Ecscr (Endothelial cell-specific chemotaxis regulator) in Mus musculus

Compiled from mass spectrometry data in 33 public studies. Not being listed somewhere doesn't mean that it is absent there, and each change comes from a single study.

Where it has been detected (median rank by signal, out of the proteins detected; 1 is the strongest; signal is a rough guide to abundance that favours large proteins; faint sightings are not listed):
Hepa 1-6 cells [rank 1200 of 4500 (1 study)]
liver sinusoidal endothelial cells [rank 1600 of 6500 (1 study)]
microglia [rank 1800 of 6100 (4 studies, 860 to 5200)]
hepatoma cells [rank 2900 of 8600 (1 study)]
bEnd.3 cells [rank 2400 of 5600 (1 study)]
heart [rank 2300 of 4900 (3 studies, 390 to 3600)]
lung [rank 2800 of 6600 (9 studies, middle half 1900 to 4500)]
kidney glomerulus [rank 3400 of 8800 (1 study)]
brown adipose tissue [rank 2900 of 6000 (3 studies, 1800 to 2900)]
skeletal muscle [rank 3900 of 7500 (2 studies, 2800 to 5000)]
cardiac outflow tract [rank 4300 of 6200 (1 study)]
gonadal white adipocytes [rank 5300 of 7600 (1 study)]

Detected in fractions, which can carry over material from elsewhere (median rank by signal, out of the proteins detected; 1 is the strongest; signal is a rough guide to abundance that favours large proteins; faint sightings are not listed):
small intestinal epithelial cells, membranes [rank 1600 of 6400 (1 study)]
brain endothelial cells, extracellular vesicles [rank 1400 of 4900 (1 study)]

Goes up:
Compound 27 Elovl1 inhibitor (7 days) vs vehicle — membrane fraction of bone marrow cells from INR leukemic mice co-cultured with bone marrow endothelial cells — 1.7-fold (n=3)
24 h starvation vs untreated — cultured Kras-driven mouse cancer cells (PMXS vector control line) — 1.5-fold (n=3)
CYLD-deficient vs wild-type, day 3 of reprogramming — mouse embryonic fibroblasts and early iPSC colonies during reprogramming with Yamanaka factors — quantified only in KO day 3 (n=3)
day 3 vs day 0 of reprogramming, CYLD-deficient — mouse embryonic fibroblasts and early iPSC colonies during reprogramming with Yamanaka factors — 5.7-fold (n=3)

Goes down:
old (24 months) vs young (3 months) — whole lung of C57BL/6 mice — quantified only in young (n=4)
bleomycin-induced fibrosis at day 28 vs healthy day 0 — lung tissue of mice — 1.8-fold (n=4)
bleomycin vs saline, in Vcan heterozygous mice — lung tissue of mice — 1.8-fold (n=3)
bleomycin (21 days) vs PBS, in wild type — lung of adult C57BL/6J mice — 1.3-fold (n=3)
APP NL-G-F knock-in vs wild type, 12 months old — CD11b-positive microglia isolated from cerebrum of mice — 1.7-fold (n=3)

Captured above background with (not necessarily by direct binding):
FZD4-BioID pull-down vs GFP-BioID pull-down — streptavidin pull-downs of V5-FZD4-BioID from mouse bEnd.3 brain endothelial cells vs streptavidin pull-downs of GFP-BioID from mouse bEnd.3 brain endothelial cells — 4.8-fold (n=2)

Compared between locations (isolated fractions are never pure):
lung vs liver, ZT7 — Mus musculus nuclear extract — quantified only in Lung ZT7 (n=3)

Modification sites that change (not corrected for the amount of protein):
S207 phosphorylation (Q3TZW0): HBSS starvation (1 h) vs fed DMEM, in ULK1-re-expressing cells — ULK1/ULK2 double knockout mouse embryonic fibroblasts — 1.7-fold higher (n=5)